# Gng3, Guanine nucleotide-binding protein subunit gamma, Rattus norvegicus

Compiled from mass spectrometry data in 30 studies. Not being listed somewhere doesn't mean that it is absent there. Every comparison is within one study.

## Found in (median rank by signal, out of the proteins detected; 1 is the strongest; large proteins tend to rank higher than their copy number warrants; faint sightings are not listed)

cerebral cortex [#180 of 3900 (1 study)]
cerebellum molecular layer [#470 of 5100 (1 study)]
neocortex [#470 of 3300 (1 study)]
cerebellar white matter [#760 of 4900 (1 study)]
brain [#640 of 3300 (5 studies, 210 to 820)]
medial prefrontal cortex [#780 of 4500 (1 study)]
hippocampus [#940 of 4400 (9 studies, middle half 560 to 1000)]
trigeminal ganglion [#1100 of 4800 (1 study)]
PC12 cells [#1100 of 3600 (1 study)]
nucleus accumbens [#1600 of 5900 (2 studies, 1300 to 1900)]
spinal dorsal horn [#1000 of 1700 (1 study)]
visual cortex [#1100 of 1900 (1 study)]
frontal cortex [#2800 of 5800 (2 studies, 1300 to 4300)]
neurointermediate lobe of pituitary [#3700 of 7400 (2 studies, 3400 to 4100)]
cortical neurons [#3200 of 4700 (1 study)]
INS-1E cells [#5200 of 10000 (1 study)]

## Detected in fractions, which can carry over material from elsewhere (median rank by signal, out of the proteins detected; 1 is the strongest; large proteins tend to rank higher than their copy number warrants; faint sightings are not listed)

striatum, membranes [#430 of 2400 (1 study)]
brain, synaptic vesicles [#470 of 2300 (2 studies, 310 to 630)]

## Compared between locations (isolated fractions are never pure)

brain vs liver [Rattus norvegicus]: quantified only in brain (n=3)
cytoplasm vs total lysate [Rattus norvegicus INS-1E cells]: 13x lower (n=3)